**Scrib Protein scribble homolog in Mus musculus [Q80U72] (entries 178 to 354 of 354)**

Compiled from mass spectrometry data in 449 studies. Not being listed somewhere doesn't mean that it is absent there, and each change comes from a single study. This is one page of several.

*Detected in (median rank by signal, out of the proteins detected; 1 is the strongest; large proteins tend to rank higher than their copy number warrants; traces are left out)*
small cell lung cancer cells: #3200 of 5700 (1 study)
hippocampus: #3300 of 6300 (8 studies, middle half 3200 to 3800)
gonadal white adipocytes: #3700 of 7600 (1 study)
dentate gyrus: #2900 of 4700 (1 study)
aorta: #2900 of 4600 (2 studies, 2700 to 3000)
adipose tissue: #3400 of 6500 (1 study)
reprogrammed hepatocytes: #2600 of 3800 (1 study)
hippocampal neurons: #3600 of 7300 (2 studies, 3200 to 4100)
epididymal white adipose tissue: #3500 of 6700 (2 studies, 2900 to 4100)
cytotoxic T cells: #3500 of 6800 (3 studies, 2700 to 3700)
activated splenocytes: #3100 of 5000 (1 study)
Pfa1 cells: #2800 of 4100 (1 study)
right ventricle: #3000 of 4900 (3 studies, 2900 to 3400)
brain: #3500 of 6600 (21 studies, middle half 2700 to 3900)
CD8+ T cells: #3600 of 6800 (9 studies, middle half 2700 to 3900)
skeletal muscle: #3800 of 7500 (2 studies, 3300 to 4300)
pelvis: #3400 of 6100 (1 study)
mini-oocytes: #3400 of 6000 (1 study)
right atrium: #3300 of 5500 (2 studies, 3100 to 3400)
left ventricle: #3100 of 4900 (4 studies, 2400 to 3400)
IMG microglial cells: #3900 of 7700 (2 studies, 3600 to 4300)
left atrium: #3300 of 5300 (2 studies, 3100 to 3500)
cerebral cortex: #3800 of 6700 (4 studies, 2300 to 4600)
colon (Mus musculus with Citrobacter rodentium): #3200 of 4700 (1 study)
cerebellum: #3800 of 6500 (4 studies, 1900 to 4200)
BV-2 cells: #3700 of 6200 (3 studies, 3500 to 5200)
hematopoietic progenitor cells: #3900 of 6600 (1 study)
calvarial osteoblasts: #3300 of 4800 (1 study)
pericytes: #3400 of 5000 (1 study)
bone marrow: #4300 of 7600 (2 studies, 3500 to 5000)
thoracic aorta: #4500 of 7900 (1 study)
preosteoclasts: #3900 of 5600 (1 study)
peritoneal macrophages: #4400 of 6800 (1 study)
cultured microglia: #4700 of 7000 (1 study)
spinal cord macrophages: #5600 of 8400 (1 study)

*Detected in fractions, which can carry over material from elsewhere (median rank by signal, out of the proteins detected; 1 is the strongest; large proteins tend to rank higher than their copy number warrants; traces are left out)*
M1 myeloid leukemia cells, cell surface: #180 of 990 (1 study)
E0771 LM2 cells, plasma membrane: #440 of 3300 (1 study)
iKras PDAC cells, RNA-bound proteins (OOPS interface): #360 of 2200 (1 study)
TKE2 cells, extracellular vesicles: #310 of 1200 (1 study)
pluripotent stem cells, chromatin: #730 of 5600 (1 study)
T-cell blasts, T-cell immunological synaptosomes: #570 of 3300 (1 study)
RAW264.7 cells, phagosomes: #540 of 2800 (1 study)
frontal cortex, synaptosomes: #680 of 3000 (1 study)
hepatic stellate cells, membranes: #810 of 3900 (1 study)
embryonic stem cells, nuclear extract: #800 of 3200 (2 studies, 700 to 900)
GT1-7 cells, mitochondria: #850 of 3400 (1 study)
brown adipocytes, mitochondria: #850 of 3200 (1 study)
intestinal organoids, mitochondria: #800 of 2700 (1 study)
cerebral cortex, synaptoneurosomes: #1600 of 8600 (1 study)
brain, membranes: #1100 of 3900 (1 study)
lung, nuclear extract: #1600 of 7400 (1 study)
embryonic stem cells, nucleus: #1600 of 6700 (1 study)
mesothelial cells, membranes: #1500 of 6000 (1 study)
liver, nuclear extract: #1600 of 6500 (1 study)
small intestinal epithelial cells, membranes: #1600 of 6400 (1 study)
C2C12 cells, nucleus: #1500 of 5800 (1 study)
kidney, nuclear extract: #2000 of 7200 (1 study)
embryonic stem cells, chromatin: #2100 of 7900 (1 study)

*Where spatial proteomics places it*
plasma membrane: primary neurons, liver, E14TG2a cells

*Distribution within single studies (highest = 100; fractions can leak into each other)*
kidney 100, liver 70, brain 49
stomach 100, large intestine 84, lung 75, small intestine 72, down to heart 38
paw skin 100, sciatic nerve 85, dorsal spinal cord 50, dorsal root ganglion 49
fractions of 4T1 cells: blebbisomes 100, small extracellular vesicles 89, large extracellular vesicles 48, motile vesicles 32, down to 2800 g pellet 18

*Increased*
primary B cells from mouse lymph nodes, activated in culture | LPS + IL-4 stimulation vs naive | 2.6x (n=3)
CD19+ B cells sorted from lymph nodes of adult C57BL/6 mice | LPS and IL-4 (24 h) vs naive | 1.6x (n=3)
flow-sorted bone marrow neutrophils of adult mice | Candida albicans infection (5 days) vs PBS injection | 2.1x (n=3)
CD8+ T cells from wild-type mice | CD3/CD28 stimulation for 48 h vs not stimulated, Foxk1 knockout | 1.9x (n=4)
epididymal visceral white adipose tissue of mice | 4 weeks high-fat diet then 4 weeks chow vs 8 weeks regular chow | 2.5x (n=5)
oocyte-like cells (mini-oocytes) induced in culture from mouse embryonic stem cells vs fully grown oocytes collected from ovaries of mice | 4F mini-oocytes (day 21) vs in vivo fully grown oocytes | 1.9x (n=3)
primary hepatocytes isolated from liver of adult male C57BL/6NTac mice and 2D-cultured vs liver of adult male C57BL/6NTac mice | 24 h 2D culture of primary hepatocytes vs whole liver | 2.4x (n=8)
mouse RAW264.7 macrophage cell line | IL-4 (48 h) vs untreated | 5.4x (n=3, technical repeats)

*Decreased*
secreted proteins in concentrated culture supernatant of mouse 9091 pancreatic cancer cells | trametinib plus nintedanib (3 days) vs untreated | 2.8x (n=3)
secreted proteins in concentrated culture supernatant of mouse 9091 pancreatic cancer cells | trametinib plus nintedanib (7 days) vs untreated | 2.7x (n=3)
primary B cells from mouse lymph nodes, activated in culture | rapamycin vs no rapamycin, both with anti-IgM + anti-CD40 + IL-4 | 1.6x (n=3)
C2C12 mouse myotubes | sorafenib vs DMSO | 2.4x (n=3)
EpCAM+ colonic epithelial cells sorted from distal colon of C57BL/6 mice | wild-type C. rodentium-attached cells (6 dpi) vs uninfected | 1.7x (n=3)
EpCAM+ colonic epithelial cells sorted from distal colon of C57BL/6 mice | CRM12 C. rodentium-attached cells (6 dpi) vs uninfected | 1.6x (n=3)
cultured mouse cells with mutant ZNG1 vs cultured mouse cells with wild-type ZNG1 | ZNG1 mutant vs wild type, both with Beng50 | 1.7x (n=4)
ZFP143-FKBP knock-in E14 mouse embryonic stem cells | dTAG-V1 (24 h) vs DMSO | 2.1x (n=4)
neutrophils differentiated from mouse Hoxb8 cells for 4 days vs mouse Hoxb8 cell-derived progenitors, before differentiation | day 4 neutrophils vs day 0 progenitors, control cells | 1.8x (n=3)
Slc33a1 knockout KPK mouse lung cancer cells | Slc33a1 knockout with empty vector vs Slc33a1 cDNA add-back | 1.4x (n=3)
mitochondria isolated from liver of adult C3H/HeJ mice | DEN-induced tumor vs saline-treated liver | 4.3x (n=8)
mitochondria isolated from liver of adult C3H/HeJ mice | DEN-induced tumor vs nontumor tissue of DEN-treated mice | 3.4x (n=9)
MutuDC dendritic cell line from mouse | CpG vs mock | 1.8x (n=3)
mouse NIH-3T3 fibroblasts | valinomycin vs vehicle | 3.3x (n=3)
oocytes isolated from mouse ovaries | postnatal day 5 vs day 2 | 2.3x (n=6)
pancreatic islets of female mice | beta-cell Vps41 knockout vs floxed control | 1.8x (n=3)
sorted male germ cells from mouse testis | zygotene vs leptotene spermatocytes | 1.6x (n=3)

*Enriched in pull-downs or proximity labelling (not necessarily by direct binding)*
streptavidin pull-downs of biotinylated proteins from cortex of adult mice with astrocyte-specific AAV expression | astrocyte TurboID pull-down vs tdTomato control pull-down, both PBS-injected | 3x (n=3)
streptavidin pull-downs from biotin-labelled mouse IMCD3 cells | cilia-targeted BioID2 vs BioID2 alone, both wild type | 2.1x (n=6, technical repeats)
acyl-biotin exchange pull-downs from immortalized mouse bone marrow-derived macrophages | hydroxylamine-treated vs no-hydroxylamine control, untreated cells | 23x (n=3)
acyl-biotin exchange pull-downs from immortalized mouse bone marrow-derived macrophages | hydroxylamine-treated vs no-hydroxylamine control, LPS-stimulated cells | 15x (n=3)
streptavidin pull-downs of biotinylated proteins from mouse im-PSC-C2 pancreatic fibroblasts | BirA*-GIT1 proximity labelling vs BirA* alone | 30x (n=3)
streptavidin pull-downs of biotinylated proteins from mouse im-PSC-C2 pancreatic fibroblasts | BirA*-LPP proximity labelling vs BirA* alone | 21x (n=3)
streptavidin pull-downs of biotinylated proteins from mouse im-PSC-C2 pancreatic fibroblasts | BirA*-β-Pix proximity labelling vs BirA* control | quantified only in β-Pix bait (n=3)
streptavidin pull-downs of biotinylated proteins from mouse im-PSC-C2 pancreatic fibroblasts | BirA*-TRIP6 proximity labelling vs BirA* alone | 13x (n=3)
streptavidin pull-downs of nuclear fractions from mouse squamous cell carcinoma cells expressing FAK | Hic-5-BirA* pull-down vs BirA* empty vector pull-down | 5.9x (n=3)
streptavidin pull-downs from sternocleidomastoid muscle of biotin-injected mice | neurofascin-155-TurboID proximity labelling vs no-TurboID control | quantified only in Nfasc-TurboID (n=2)

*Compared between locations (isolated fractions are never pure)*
extracellular vesicles from mouse 4T1 breast cancer cells | MoVes vs small EVs | 2.5x lower (n=3)
extracellular vesicles from mouse 4T1 breast cancer cells | MoVes vs large EVs | 1.7x lower (n=3)
fractions of E14 mouse embryonic stem cells | nuclear extract vs cytosolic fraction | 9.6x higher (n=2)
Mus musculus | kidney vs brain | 2x higher (n=2)
Mus musculus | kidney vs brain | 1.3x higher (n=2)
heart tissue of mice | left atrium vs left ventricle | 1.6x higher (n=3)
Mus musculus | liver vs brain | 1.4x higher (n=2)
Mus musculus | lung vs kidney | quantified only in lung (n=3)
Mus musculus nuclear extract | lung vs liver, ZT10 | 2x higher (n=3)
mouse neural stem cells | nucleus vs cytosol | 1.9x higher (n=4)
Mus musculus | podocytes vs endothelial cells | 1.8x higher (n=5)
Mus musculus T-cell blasts | TIS vs parental cell lysate | 60x higher (n=3)
Mus musculus T-cell blasts | exosomes vs parental cell lysate | 6.3x higher (n=3)
Mus musculus T-cell blasts | TIS vs parental cell lysate | 11x higher (n=3)
Mus musculus T-cell blasts | exosomes vs parental cell lysate | 5.4x higher (n=3)
Mus musculus | thymus vs spleen | quantified only in thymus (n=3)

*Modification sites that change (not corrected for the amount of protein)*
S1126 phosphorylation (Q80U72): ULK1/ULK2 double knockout mouse embryonic fibroblasts | HBSS starvation (1 h) vs fed DMEM, in ULK1-re-expressing cells | 1.6x lower (n=5)
S1126 phosphorylation (Q80U72): quiescent primary lung fibroblasts from mice, grown to confluence in culture | 32 °C vs 37 °C, both in 350 mOsm/l medium | 3.9x lower (n=2)
S1206 phosphorylation (Q80U72): mouse Ba/F3 pro-B cells expressing JAK2 | EPO vs untreated, wild-type JAK2 | 3x lower (n=4)
S1206 phosphorylation (Q80U72): mouse NIH3T3 cell clones stably expressing human Erk1 | day 3 vs day 1 after plating, Erk1 R84H | 1.9x higher (n=3)
S1209 phosphorylation (Q80U72): mouse 3T3-L1 adipocytes differentiated in culture | dexamethasone vs untreated, both unstimulated | 3.2x lower (n=4)
S1209 phosphorylation (Q80U72): Erk1-knockout, Erk2-null mouse embryonic stem cells expressing analogue-sensitive Erk2 Q103A and inducible cRAF-ErT2 | 4OHT induction of cRAF-ErT2 (2 h) vs non-induced, both with DMSO | 1.7x higher (n=3)
S1211 phosphorylation (Q80U72): mouse Ba/F3 cells expressing FLT3-ITD with the insertion in the juxtamembrane domain | quizartinib (24 h) vs untreated | 3x lower (n=4)
S1212 phosphorylation (Q80U72): mouse Ba/F3 pro-B cells expressing JAK2 | EPO vs untreated, wild-type JAK2 | 2.3x lower (n=4)
S1212 phosphorylation (Q80U72): mouse Ba/F3 pro-B cells expressing JAK2 | ruxolitinib and EPO vs EPO alone, wild-type JAK2 | 3.1x higher (n=4)
S1265 phosphorylation (Q80U72): mouse NMuMG mammary epithelial cells stably expressing the indicated construct | Fgfr2 lacking exon 18 overexpression vs GFP | 2.2x higher (n=4)
S1265 phosphorylation (Q80U72): mouse NMuMG mammary epithelial cells stably expressing the indicated construct | Fgfr2 lacking exon 18 vs full-length Fgfr2 | 2.2x higher (n=4)
S1284 phosphorylation (Q80U72): 3T3-L1 adipocytes differentiated in culture from fibroblasts | BCNU and auranofin (2 h) vs untreated, both stimulated with insulin | 1.6x higher (n=4)
S1284 phosphorylation (Q80U72): 3T3-L1 adipocytes differentiated in culture from fibroblasts | insulin stimulation vs no insulin, both untreated | quantified only in control insulin (n=4)
S1284 phosphorylation (Q80U72): mouse Ba/F3 cells expressing FLT3-ITD with the insertion in the juxtamembrane domain | quizartinib (24 h) vs untreated | 3.7x lower (n=4)
S1284 phosphorylation (UID121347): mouse IB10 embryonic stem cells | 1 Gy X-rays vs unirradiated, 4 h after irradiation | 1.6x higher (n=6)
S1284 phosphorylation (UID121347): mouse IB10 embryonic stem cells | 0.1 Gy X-rays vs unirradiated, 24 h after irradiation | 1.7x higher (n=6)
S1284 phosphorylation (Q80U72): quiescent primary lung fibroblasts from mice, grown to confluence in culture | 450 mOsm/l medium vs 350 mOsm/l control, both at 37 °C | 1.3x higher (n=2)
S1284 phosphorylation (Q80U72): quiescent primary lung fibroblasts from mice, grown to confluence in culture | 32 °C vs 37 °C, both in 350 mOsm/l medium | 2x lower (n=2)
S1284 phosphorylation (Q80U72): mouse mammary tumour cells with a conditional p38a (Mapk14) allele, SILAC-labelled cultures, phosphopeptide-enriched | p38a deletion (4-hydroxytamoxifen) vs ethanol vehicle | 1.9x higher (n=7)
S1287 phosphorylation (Q80U72): mouse 3T3-L1 adipocytes differentiated in culture | insulin (100 nM, 10 min) vs no insulin, in control cells | 8.2x higher (n=6)
S1287 phosphorylation (Q80U72): mouse 3T3-L1 adipocytes differentiated in culture | insulin (100 nM, 10 min) vs no insulin, in dexamethasone-treated cells | 9.2x higher (n=4)
S1287 phosphorylation (Q80U72): mouse 3T3-L1 adipocytes differentiated in culture | insulin (100 nM, 10 min) vs no insulin, in TNF-treated cells | 5x higher (n=4)
S1287 phosphorylation (Q80U72): mouse 3T3-L1 adipocytes differentiated in culture | insulin (100 nM, 10 min) vs no insulin, in MPQ-treated cells | 8.4x higher (n=4); this study has 4 more such comparisons
S1287 phosphorylation (Q80U72): mouse Ba/F3 pro-B cells expressing JAK2 | ruxolitinib and EPO vs EPO alone, wild-type JAK2 | 2.5x lower (n=4)
S1320 phosphorylation (Q80U72): quiescent primary lung fibroblasts from mice, grown to confluence in culture | 32 °C vs 37 °C, both in 350 mOsm/l medium | 1.4x higher (n=2)
S1359 phosphorylation (Q80U72): mouse NMuMG mammary epithelial cells stably expressing the indicated construct | Fgfr2 lacking exon 18 overexpression vs GFP | 1.6x higher (n=4)
S1389 phosphorylation (Q80U72): cultured hippocampal neurons from mouse embryos (DIV21) | high KCl (56 mM, 5 min) vs low KCl (5.6 mM, 5 min) | 1.6x lower (n=4)
S1389 phosphorylation (Q80U72): mouse NIH3T3 cell clones stably expressing human Erk1 | day 3 vs day 1 after plating, Erk1 R84H | 4.8x lower (n=3)
S1389 phosphorylation (Q80U72): mouse NIH3T3 cell clones stably expressing human Erk1 | BVD-523 vs no inhibitor, wild-type Erk1, day 3 | 4.7x lower (n=3)
S1389 phosphorylation (Q80U72): mouse NIH3T3 cell clones stably expressing human Erk1 | BVD-523 vs no inhibitor, Erk1 R84S, day 3 | 7.1x lower (n=3)
S1518 phosphorylation (Q80U72): mouse Ba/F3 pro-B cells expressing JAK2 | JAK2 V617F vs wild-type JAK2, both untreated | 2.4x lower (n=4)
S1518 phosphorylation (Q80U72): mouse Ba/F3 pro-B cells expressing JAK2 | ruxolitinib and EPO vs EPO alone, wild-type JAK2 | 2.7x lower (n=4)
S1551 phosphorylation (Q80U72): mouse Ba/F3 pro-B cells expressing JAK2 V617F | Ybx1 shRNA knockdown vs non-targeting shRNA | 1.9x higher (n=4)
S1557 phosphorylation (Q80U72): mouse Ba/F3 pro-B cells expressing JAK2 | ruxolitinib and EPO vs EPO alone, wild-type JAK2 | 4.1x higher (n=4)
S432 phosphorylation (Q80U72): ULK1/ULK2 double knockout mouse embryonic fibroblasts | HBSS starvation (1 h) vs fed DMEM, in ULK1-re-expressing cells | 1.5x higher (n=5)
S503 phosphorylation (Q80U72): mouse 3T3-L1 adipocytes differentiated in culture | dexamethasone vs untreated, both insulin-stimulated | 1.7x higher (n=4)
S503 phosphorylation (Q80U72): mouse Ba/F3 pro-B cells expressing JAK2 | JAK2 V617F vs wild-type JAK2, both untreated | 2x higher (n=4)
S821 phosphorylation (Q80U72): 3T3-L1 adipocytes differentiated in culture from fibroblasts | insulin stimulation vs no insulin, both untreated | 4.1x higher (n=4)
S821 phosphorylation (Q80U72): mouse 3T3-L1 adipocytes differentiated in culture | insulin (100 nM, 10 min) vs no insulin, in control cells | quantified only in control insulin (n=6)
S821 phosphorylation (Q80U72): mouse 3T3-L1 adipocytes differentiated in culture | insulin (100 nM, 10 min) vs no insulin, in dexamethasone-treated cells | quantified only in dex insulin (n=4)
S821 phosphorylation (Q80U72): mouse 3T3-L1 adipocytes differentiated in culture | insulin (100 nM, 10 min) vs no insulin, in MPQ-treated cells | quantified only in MPQ insulin (n=4)
S821 phosphorylation (Q80U72): mouse 3T3-L1 adipocytes differentiated in culture | TNF vs untreated, both insulin-stimulated | 2x lower (n=4)
S821 phosphorylation (Q80U72): mouse Ba/F3 pro-B cells expressing JAK2 V617F | Ybx1 shRNA knockdown vs non-targeting shRNA | 1.5x lower (n=4)
S821 phosphorylation (Q80U72): Erk1-knockout, Erk2-null mouse embryonic stem cells expressing analogue-sensitive Erk2 Q103A and inducible cRAF-ErT2 | 4OHT induction of cRAF-ErT2 (2 h) vs non-induced, both with DMSO | 2.6x higher (n=3)
S821 phosphorylation (Q80U72): Erk1-knockout, Erk2-null mouse embryonic stem cells expressing analogue-sensitive Erk2 Q103A and inducible cRAF-ErT2 | 1-NM-PP1 vs DMSO pretreatment, both with 4OHT induction | 2x lower (n=3)
S821 phosphorylation (Q80U72): hippocampus of adult male C57BL/6N mice | pilocarpine-induced status epilepticus vs mock treatment, both 4 h after, diazepam given to both | 1.5x higher (n=4)
S821 phosphorylation (Q80U72): hippocampus of adult male C57BL/6N mice | pilocarpine-induced status epilepticus vs mock treatment, both 24 h after, diazepam given to both | 1.4x higher (n=4)
S821 phosphorylation (Q80U72): mouse NIH3T3 cell clones stably expressing human Erk1 | BVD-523 vs no inhibitor, wild-type Erk1, day 3 | 2.9x lower (n=3)
S821 phosphorylation (Q80U72): mouse NIH3T3 cell clones stably expressing human Erk1 | BVD-523 vs no inhibitor, Erk1 R84S, day 3 | 2.7x lower (n=3)
S821 phosphorylation (Q80U72): mouse NMuMG mammary epithelial cells stably expressing the indicated construct | full-length Fgfr2 overexpression vs GFP | 1.7x higher (n=4)
T1353 phosphorylation (Q80U72): mouse embryonic stem cells (E14TG2a) differentiated towards epiblast-like cells | 1 h of epiblast-like cell induction vs untreated | 4.7x higher (n=4)
T1353 phosphorylation (Q80U72): mouse embryonic stem cells grown in SILAC medium | etoposide (0.5 µM, 4 h) vs untreated | 2.6x lower (n=2)
T1353 phosphorylation (Q80U72): Erk1-knockout, Erk2-null mouse embryonic stem cells expressing analogue-sensitive Erk2 Q103A and inducible cRAF-ErT2 | 1-NM-PP1 vs DMSO pretreatment, both with 4OHT induction | 1.4x lower (n=3)
T1555 phosphorylation (Q80U72): mouse Ba/F3 pro-B cells expressing JAK2 | ruxolitinib and EPO vs EPO alone, wild-type JAK2 | 4.3x higher (n=4)
T812 phosphorylation (Q80U72): mouse 3T3-L1 adipocytes differentiated in culture | insulin (100 nM, 10 min) vs no insulin, in MPQ-treated cells | 6.4x lower (n=4)
T951 phosphorylation (Q80U72): mouse 3T3-L1 adipocytes differentiated in culture | insulin (100 nM, 10 min) vs no insulin, in MPQ-treated cells | 3.2x higher (n=4)
T955 phosphorylation (Q80U72): mouse 3T3-L1 adipocytes differentiated in culture | insulin (100 nM, 10 min) vs no insulin, in control cells | 5x higher (n=6)
T955 phosphorylation (Q80U72): mouse 3T3-L1 adipocytes differentiated in culture | chronic insulin vs untreated, both insulin-stimulated | 11x lower (n=4)
Y1254 phosphorylation (Q80U72): mouse NMuMG mammary epithelial cells stably expressing the indicated construct | Fgfr2 lacking exon 18 overexpression vs GFP | quantified only in Fgfr2-dE18 (n=4)
Y1254 phosphotyrosine (Q80U72): mouse NMuMG mammary epithelial cells stably expressing the indicated construct | Fgfr2 lacking exon 18 vs full-length Fgfr2 | 3.1x higher (n=3)
Y986 phosphorylation (Q80U72): mouse NMuMG mammary epithelial cells stably expressing the indicated construct | Fgfr2 lacking exon 18 overexpression vs GFP | quantified only in Fgfr2-dE18 (n=4)
Y986 phosphotyrosine (Q80U72): mouse NMuMG mammary epithelial cells stably expressing the indicated construct | Fgfr2 lacking exon 18 vs full-length Fgfr2 | 2.7x higher (n=3)
Y986 phosphorylation (Q80U72): mouse NMuMG mammary epithelial cells stably expressing the indicated construct | Fgfr2 lacking exon 18 fused to Bicc1 vs full-length Fgfr2 fused to Bicc1 | 2.8x higher (n=3)